Effect of combined dnaK dnaJ and lon deletion on the Escherichia coli MG1655 proteome

Lon is the principal ATP-dependent protease that degrades misfolded proteins in E. coli. DnaK/DnaJ is a major Hsp70 chaperone system that also restrains the heat shock response. A strain lacking dnaK, dnaJ and lon was compared with wild-type MG1655, both grown in LB to logarithmic phase.

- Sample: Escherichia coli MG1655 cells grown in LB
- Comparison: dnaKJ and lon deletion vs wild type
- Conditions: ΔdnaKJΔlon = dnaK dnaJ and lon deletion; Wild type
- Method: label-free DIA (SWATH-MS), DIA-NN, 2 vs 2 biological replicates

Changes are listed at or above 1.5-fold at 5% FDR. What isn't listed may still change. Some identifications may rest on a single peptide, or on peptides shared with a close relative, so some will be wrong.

Of 1450 proteins tested, 131 were higher and 109 lower in “ΔdnaKJΔlon” than in “Wild type”.

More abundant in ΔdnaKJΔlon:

| gene | protein | fold change | same direction in |
| --- | --- | --- | --- |
| ibpB | Small heat shock protein IbpB | 110× | 2/2 |
| ibpA | Small heat shock protein IbpA | 70× | 2/2 |
| ycjF | UPF0283 membrane protein YcjF | 33× | 2/2 |
| clpB | Chaperone protein ClpB | 22× | 2/2 |
| lacZ | Beta-galactosidase | 16× | 2/2 |
| htpG | Chaperone protein HtpG | 14× | 2/2 |
| ybeD | UPF0250 protein YbeD | 12× | 2/2 |
| hslV | ATP-dependent protease subunit HslV | 9.4× | 2/2 |
| groEL | Chaperonin GroEL | 9.4× | 2/2 |
| hslU | ATP-dependent protease ATPase subunit HslU | 9.1× | 2/2 |
| hslO | 33 kDa chaperonin | 9.1× | 2/2 |
| groES | Co-chaperonin GroES | 8.9× | 2/2 |
| prlC | Oligopeptidase A | 8.7× | 2/2 |
| mfd | Transcription-repair-coupling factor | 8.3× | 2/2 |
| cnoX | Chaperedoxin | 8.2× | 2/2 |
| grpE | Protein GrpE | 7.5× | 2/2 |
| ldhA | D-lactate dehydrogenase | 6.6× | 2/2 |
| nfuA | Fe/S biogenesis protein NfuA | 5.9× | 2/2 |
| rpoS | RNA polymerase sigma factor RpoS | 5.8× | 2/2 |
| hslJ | Heat shock protein HslJ | 5.5× | 2/2 |
| ybeZ | PhoH-like protein | 5.3× | 2/2 |
| rsmJ | Ribosomal RNA small subunit methyltransferase J | 5.3× | 2/2 |
| htpX | Protease HtpX | 5× | 2/2 |
| ybeY | Endoribonuclease YbeY | 5× | 2/2 |
| tsuB | Putative sulfur carrier protein TsuB | 4.7× | 2/2 |
| rpoD | RNA polymerase sigma factor RpoD | 4.5× | 2/2 |
| rlmE | Ribosomal RNA large subunit methyltransferase E | 4.4× | 2/2 |
| yagU | Inner membrane protein YagU | 4.4× | 2/2 |
| yrdA | Protein YrdA | 3.8× | 2/2 |
| lapA | Lipopolysaccharide assembly protein A | 3.8× | 2/2 |
| dadX | Alanine racemase, catabolic | 3.6× | 2/2 |
| topA | DNA topoisomerase 1 | 3.1× | 2/2 |
| yhbW | Luciferase-like monooxygenase | 3× | 2/2 |
| nanY | 2,7-anhydro-N-acetylneuraminate hydratase | 3× | 2/2 |
| yqeF | Probable acetyl-CoA acetyltransferase | 3× | 2/2 |
| fimC | Chaperone protein FimC | 2.9× | 2/2 |
| aceB | Malate synthase A | 2.8× | 2/2 |
| murI | Glutamate racemase | 2.7× | 2/2 |
| clpX | ATP-dependent Clp protease ATP-binding subunit ClpX | 2.7× | 2/2 |
| aceA | Isocitrate lyase | 2.7× | 2/2 |
| hflX | GTPase HflX | 2.6× | 2/2 |
| ribE | 6,7-dimethyl-8-ribityllumazine synthase | 2.6× | 2/2 |
| trpB | Tryptophan synthase beta chain | 2.5× | 2/2 |
| mlc | DNA-binding transcriptional repressor Mlc | 2.5× | 2/2 |
| folP | Dihydropteroate synthase | 2.5× | 2/2 |
| rph | Truncated inactive ribonuclease PH | 2.5× | 2/2 |
| ftsH | ATP-dependent zinc metalloprotease FtsH | 2.4× | 2/2 |
| cysB | HTH-type transcriptional regulator CysB | 2.4× | 2/2 |
| hflK | Modulator of FtsH protease HflK | 2.4× | 2/2 |
| clpP | ATP-dependent Clp protease proteolytic subunit | 2.4× | 2/2 |
| sucD | Succinate--CoA ligase [ADP-forming] subunit alpha | 2.4× | 2/2 |
| phoP | Transcriptional regulatory protein PhoP | 2.4× | 2/2 |
| corC | Magnesium and cobalt efflux protein CorC | 2.4× | 2/2 |
| sucA | 2-oxoglutarate dehydrogenase E1 component | 2.3× | 2/2 |
| thiL | Thiamine-monophosphate kinase | 2.3× | 2/2 |
| sucC | Succinate--CoA ligase [ADP-forming] subunit beta | 2.3× | 2/2 |
| tcyN | L-cystine transport system ATP-binding protein TcyN | 2.2× | 2/2 |
| hflC | Modulator of FtsH protease HflC | 2.2× | 2/2 |
| rstA | Transcriptional regulatory protein RstA | 2.2× | 2/2 |
| gdhA | NADP-specific glutamate dehydrogenase | 2.2× | 2/2 |
| ybjI | 5-amino-6-(5-phospho-D-ribitylamino)uracil phosphatase YbjI | 2.2× | 2/2 |
| sdhB | Succinate dehydrogenase iron-sulfur subunit | 2.2× | 2/2 |
| fadI | 3-ketoacyl-CoA thiolase FadI | 2.1× | 2/2 |
| sdhA | Succinate dehydrogenase flavoprotein subunit | 2.1× | 2/2 |
| cirA | Colicin I receptor | 2.1× | 2/2 |
| aldA | Lactaldehyde dehydrogenase | 2.1× | 2/2 |
| trpA | Tryptophan synthase alpha chain | 2.1× | 2/2 |
| asnA | Aspartate--ammonia ligase | 2.1× | 2/2 |
| putA | Bifunctional protein PutA | 2.1× | 2/2 |
| maeB | NADP-dependent malic enzyme | 2.1× | 2/2 |
| oppD | Oligopeptide transport ATP-binding protein OppD | 2.1× | 2/2 |
| acrF/acrB | Multidrug export protein AcrF | 2× | 2/2 |
| dadA | D-amino acid dehydrogenase | 2× | 2/2 |
| sucB | Dihydrolipoyllysine-residue succinyltransferase component of 2-oxoglutarate dehydrogenase complex | 2× | 2/2 |
| fumA | Fumarate hydratase class I, aerobic | 2× | 2/2 |
| acnB | Aconitate hydratase B | 2× | 2/2 |
| gcd | Quinoprotein glucose dehydrogenase | 2× | 2/2 |
| yejF/oppD | Uncharacterized ABC transporter ATP-binding protein YejF | 2× | 2/2 |
| icd | Isocitrate dehydrogenase [NADP] | 2× | 2/2 |
| ybjX | Uncharacterized protein YbjX | 2× | 2/2 |
| sthA | Soluble pyridine nucleotide transhydrogenase | 2× | 2/2 |
| ppsA | Phosphoenolpyruvate synthase | 1.9× | 2/2 |
| gltA | Citrate synthase | 1.9× | 2/2 |
| ndk | Nucleoside diphosphate kinase | 1.9× | 2/2 |
| gapA | Glyceraldehyde-3-phosphate dehydrogenase A | 1.9× | 2/2 |
| acrB | Multidrug efflux pump subunit AcrB | 1.9× | 2/2 |
| pstS | Phosphate-binding protein PstS | 1.9× | 2/2 |
| rlhA | 23S rRNA 5-hydroxycytidine C2501 synthase | 1.9× | 2/2 |
| acrA | Multidrug efflux pump subunit AcrA | 1.8× | 2/2 |
| ompT | Protease 7 | 1.8× | 2/2 |
| ydhQ | Protein YdhQ | 1.8× | 2/2 |
| hemD | Uroporphyrinogen-III synthase | 1.8× | 2/2 |
| cyoA | Cytochrome bo(3) ubiquinol oxidase subunit 2 | 1.8× | 2/2 |
| glcB | Malate synthase G | 1.8× | 2/2 |
| mdh | Malate dehydrogenase | 1.8× | 2/2 |
| ompW | Outer membrane protein W | 1.7× | 2/2 |
| nanA | N-acetylneuraminate lyase | 1.7× | 2/2 |
| gatD | Galactitol 1-phosphate 5-dehydrogenase | 1.7× | 2/2 |
| alsB | D-allose-binding periplasmic protein | 1.7× | 2/2 |
| ycgM | Oxaloacetate tautomerase YcgM | 1.7× | 2/2 |
| cysK | Cysteine synthase A | 1.7× | 2/2 |
| oppF | Oligopeptide transport ATP-binding protein OppF | 1.7× | 2/2 |
| ydcF | Protein YdcF | 1.6× | 2/2 |
| proXp-y | Multifunctional Ser/Thr-tRNA deacylase ProXp-y | 1.6× | 2/2 |
| tpx | Thiol peroxidase | 1.6× | 2/2 |
| acs | Acetyl-coenzyme A synthetase | 1.6× | 2/2 |
| nuoB | NADH-quinone oxidoreductase subunit B | 1.6× | 2/2 |
| nusB | Transcription antitermination protein NusB | 1.6× | 2/2 |
| acnA | Aconitate hydratase A | 1.6× | 2/2 |
| cyoB | Cytochrome bo(3) ubiquinol oxidase subunit 1 | 1.6× | 2/2 |
| tcyP | L-cystine transporter TcyP | 1.6× | 2/2 |
| yadG | Uncharacterized ABC transporter ATP-binding protein YadG | 1.6× | 2/2 |
| yciK | Uncharacterized oxidoreductase YciK | 1.6× | 2/2 |
| ykgF | Uncharacterized electron transport protein YkgF | 1.6× | 2/2 |
| gltI | Glutamate/aspartate import solute-binding protein | 1.6× | 2/2 |
| ghrA | Glyoxylate/hydroxypyruvate reductase A | 1.6× | 2/2 |
| aphA | Class B acid phosphatase | 1.6× | 2/2 |
| narP | Nitrate/nitrite response regulator protein NarP | 1.6× | 2/2 |
| hybO | Hydrogenase-2 small chain | 1.5× | 2/2 |
| msrB | Peptide methionine sulfoxide reductase MsrB | 1.5× | 2/2 |
| ileS | Isoleucine--tRNA ligase | 1.5× | 2/2 |
| dkgB | Methylglyoxal reductase DkgB | 1.5× | 2/2 |
| can | Carbonic anhydrase 2 | 1.5× | 2/2 |
| slyB | Outer membrane lipoprotein SlyB | 1.5× | 2/2 |
| ispH | 4-hydroxy-3-methylbut-2-enyl diphosphate reductase | 1.5× | 2/2 |
| cysP | Thiosulfate-binding protein | 1.5× | 2/2 |
| gatY | D-tagatose-1,6-bisphosphate aldolase subunit GatY | 1.5× | 2/2 |
| yeaD | Putative glucose-6-phosphate 1-epimerase | 1.5× | 2/2 |
| nanE | Putative N-acetylmannosamine-6-phosphate 2-epimerase | 1.5× | 2/2 |
| nrfA | Cytochrome c-552 | 1.5× | 2/2 |
| oppA | Periplasmic oligopeptide-binding protein OppA | 1.5× | 2/2 |

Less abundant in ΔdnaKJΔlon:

| symbol | description | fold change | same direction in |
| --- | --- | --- | --- |
| hdeB | Acid stress chaperone HdeB | 18× | 2/2 |
| garR | 2-hydroxy-3-oxopropionate reductase | 13× | 2/2 |
| hdeA | Acid stress chaperone HdeA | 12× | 2/2 |
| manY | PTS system mannose-specific EIIC component | 11× | 2/2 |
| tdcB | L-threonine dehydratase catabolic TdcB | 10× | 2/2 |
| malE | Maltose/maltodextrin-binding periplasmic protein | 9.9× | 2/2 |
| malK | Maltose/maltodextrin import ATP-binding protein MalK | 8.5× | 2/2 |
| manZ | PTS system mannose-specific EIID component | 8× | 2/2 |
| tdcE | PFL-like enzyme TdcE | 7.8× | 2/2 |
| elaB | Protein ElaB | 6.7× | 2/2 |
| ygaM | Uncharacterized protein YgaM | 6.1× | 2/2 |
| malM | Maltose operon periplasmic protein | 5.8× | 2/2 |
| tdcD | Propionate kinase | 5.8× | 2/2 |
| manX | PTS system mannose-specific EIIAB component | 5.2× | 2/2 |
| malQ | 4-alpha-glucanotransferase | 5× | 2/2 |
| ecnB | Entericidin B | 4.9× | 2/2 |
| yqjD | Uncharacterized protein YqjD | 4.9× | 2/2 |
| srlE | PTS system glucitol/sorbitol-specific EIIB component | 4.7× | 2/2 |
| katE | Catalase HPII | 4.4× | 2/2 |
| fumB | Fumarate hydratase class I, anaerobic | 4.3× | 2/2 |
| pyrB | Aspartate carbamoyltransferase catalytic subunit | 4.2× | 2/2 |
| artI | Putative ABC transporter arginine-binding protein 2 | 4.1× | 2/2 |
| pyrI | Aspartate carbamoyltransferase regulatory chain | 4× | 2/2 |
| malP | Maltodextrin phosphorylase | 4× | 2/2 |
| bfr | Bacterioferritin | 3.9× | 2/2 |
| nirB | Nitrite reductase (NADH) large subunit | 3.7× | 2/2 |
| ygiW | Protein YgiW | 3.5× | 2/2 |
| osmC | Peroxiredoxin OsmC | 3.3× | 2/2 |
| tktB | Transketolase 2 | 3.3× | 2/2 |
| kbp | Potassium binding protein Kbp | 3.2× | 2/2 |
| fbaB | Fructose-bisphosphate aldolase class 1 | 3× | 2/2 |
| yccJ | Uncharacterized protein YccJ | 2.9× | 2/2 |
| ynhG | Probable L,D-transpeptidase YnhG | 2.9× | 2/2 |
| ptsG | PTS system glucose-specific EIICB component | 2.9× | 2/2 |
| ubiT | Ubiquinone biosynthesis accessory factor UbiT | 2.7× | 2/2 |
| ompF | Outer membrane porin F | 2.7× | 2/2 |
| wrbA | NAD(P)H dehydrogenase (quinone) | 2.7× | 2/2 |
| ydeN | Uncharacterized sulfatase YdeN | 2.6× | 2/2 |
| glpC | Anaerobic glycerol-3-phosphate dehydrogenase subunit C | 2.6× | 2/2 |
| ccp | Cytochrome c peroxidase Ccp | 2.6× | 2/2 |
| osmY | Osmotically-inducible protein Y | 2.5× | 2/2 |
| malT | HTH-type transcriptional regulator MalT | 2.5× | 2/2 |
| frdA | Fumarate reductase flavoprotein subunit | 2.4× | 2/2 |
| pspE | Thiosulfate sulfurtransferase PspE | 2.4× | 2/2 |
| grcA | Autonomous glycyl radical cofactor | 2.3× | 2/2 |
| ppiA | Peptidyl-prolyl cis-trans isomerase A | 2.3× | 2/2 |
| carA | Carbamoyl phosphate synthase small chain | 2.3× | 2/2 |
| glpA | Anaerobic glycerol-3-phosphate dehydrogenase subunit A | 2.3× | 2/2 |
| sra | Stationary-phase-induced ribosome-associated protein | 2.2× | 2/2 |
| frdB | Fumarate reductase iron-sulfur subunit | 2.2× | 2/2 |
| osmE | Osmotically-inducible putative lipoprotein OsmE | 2.2× | 2/2 |
| otsA | Trehalose-6-phosphate synthase | 2.2× | 2/2 |
| gabT | 4-aminobutyrate aminotransferase GabT | 2.1× | 2/2 |
| glpT | Glycerol-3-phosphate transporter | 2.1× | 2/2 |
| lrhA | Probable HTH-type transcriptional regulator LrhA | 2.1× | 2/2 |
| carB | Carbamoyl phosphate synthase large chain | 2.1× | 2/2 |
| ybaY | Uncharacterized lipoprotein YbaY | 2.1× | 2/2 |
| dsdA | D-serine dehydratase | 2.1× | 2/2 |
| yhbY | RNA-binding protein YhbY | 2.1× | 2/2 |
| ybjP | Uncharacterized lipoprotein YbjP | 2.1× | 2/2 |
| focA | Formate channel FocA | 2.1× | 2/2 |
| ahr | Aldehyde reductase Ahr | 2× | 2/2 |
| evgA | DNA-binding transcriptional activator EvgA | 2× | 2/2 |
| glpQ | Glycerophosphodiester phosphodiesterase, periplasmic | 2× | 2/2 |
| tnaB | Low affinity tryptophan permease | 2× | 2/2 |
| mprA | Transcriptional repressor MprA | 2× | 2/2 |
| yebY | Uncharacterized protein YebY | 1.9× | 2/2 |
| dps | DNA protection during starvation protein | 1.9× | 2/2 |
| cydB | Cytochrome bd-I ubiquinol oxidase subunit 2 | 1.9× | 2/2 |
| srlD | Sorbitol-6-phosphate 2-dehydrogenase | 1.9× | 2/2 |
| btuE | Thioredoxin/glutathione peroxidase BtuE | 1.8× | 2/2 |
| copA | Copper-exporting P-type ATPase | 1.8× | 2/2 |
| purH | Bifunctional purine biosynthesis protein PurH | 1.8× | 2/2 |
| purC | Phosphoribosylaminoimidazole-succinocarboxamide synthase | 1.8× | 2/2 |
| dsbA | Thiol:disulfide interchange protein DsbA | 1.8× | 2/2 |
| yccU | Uncharacterized protein YccU | 1.8× | 2/2 |
| frdC | Fumarate reductase subunit C | 1.8× | 2/2 |
| mscS | Small-conductance mechanosensitive channel | 1.8× | 2/2 |
| pfkA | ATP-dependent 6-phosphofructokinase isozyme 1 | 1.8× | 2/2 |
| srlB | PTS system glucitol/sorbitol-specific EIIA component | 1.8× | 2/2 |
| hsdM | Type I restriction enzyme EcoKI methylase subunit | 1.7× | 2/2 |
| tpiA | Triosephosphate isomerase | 1.7× | 2/2 |
| dcuA | C4-dicarboxylate transporter DcuA | 1.7× | 2/2 |
| gatC | PTS system galactitol-specific EIIC component | 1.7× | 2/2 |
| rbsB | Ribose import binding protein RbsB | 1.7× | 2/2 |
| curA | NADPH-dependent curcumin reductase | 1.7× | 2/2 |
| gpmI | 2,3-bisphosphoglycerate-independent phosphoglycerate mutase | 1.7× | 2/2 |
| glpK | Glycerol kinase | 1.7× | 2/2 |
| plsC | 1-acyl-sn-glycerol-3-phosphate acyltransferase | 1.7× | 2/2 |
| yggE | Uncharacterized protein YggE | 1.7× | 2/2 |
| dapB | 4-hydroxy-tetrahydrodipicolinate reductase | 1.6× | 2/2 |
| adhE | Bifunctional aldehyde-alcohol dehydrogenase AdhE | 1.6× | 2/2 |
| yoaC | Uncharacterized protein YoaC | 1.6× | 2/2 |
| nagB | Glucosamine-6-phosphate deaminase | 1.6× | 2/2 |
| cydA | Cytochrome bd-I ubiquinol oxidase subunit 1 | 1.6× | 2/2 |
| pgl | 6-phosphogluconolactonase | 1.6× | 2/2 |
| ushA | Protein UshA | 1.6× | 2/2 |
| nagE | PTS system N-acetylglucosamine-specific EIICBA component | 1.6× | 2/2 |
| ptsH | Phosphocarrier protein HPr | 1.6× | 2/2 |
| ptsI | Phosphoenolpyruvate-protein phosphotransferase | 1.6× | 2/2 |
| purF | Amidophosphoribosyltransferase | 1.6× | 2/2 |
| adk | Adenylate kinase | 1.5× | 2/2 |
| ribB | 3,4-dihydroxy-2-butanone 4-phosphate synthase | 1.5× | 2/2 |
| cspD | Cold shock-like protein CspD | 1.5× | 2/2 |
| acuI | Probable acrylyl-CoA reductase AcuI | 1.5× | 2/2 |
| glpD | Aerobic glycerol-3-phosphate dehydrogenase | 1.5× | 2/2 |
| pgk | Phosphoglycerate kinase | 1.5× | 2/2 |
| treB | PTS system trehalose-specific EIIBC component | 1.5× | 2/2 |

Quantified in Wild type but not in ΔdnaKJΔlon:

| symbol | protein | replicates detected |
| --- | --- | --- |
| dnaK | Chaperone protein DnaK | 2/2 |

The heat shock proteins IbpA/B, ClpB, HtpG, GroEL/ES and HslUV rise strongly, much as they do when only DnaK/DnaJ is removed. The σS sigma factor RpoS is higher, yet several stationary-phase proteins that usually depend on it, such as KatE, OsmC, OsmY and ElaB, are lower. The acid stress chaperones HdeA/HdeB and the maltose and mannose uptake systems drop.